narG, Nitrate reductase alpha chain in Bacillus subtilis [P42175]

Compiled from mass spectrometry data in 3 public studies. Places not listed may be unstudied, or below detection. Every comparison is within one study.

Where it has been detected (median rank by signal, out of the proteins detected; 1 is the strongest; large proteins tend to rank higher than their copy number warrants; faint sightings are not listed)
  pellicle biofilm | no. 550 of 2500 (1 study)
  cultured cells | no. 1100 of 1900 (2 studies, 670 to 1500)

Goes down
  pellicle biofilm of Bacillus subtilis NCIB 3610; 20 h vs 8 h of biofilm growth: 4.4-fold (n=3)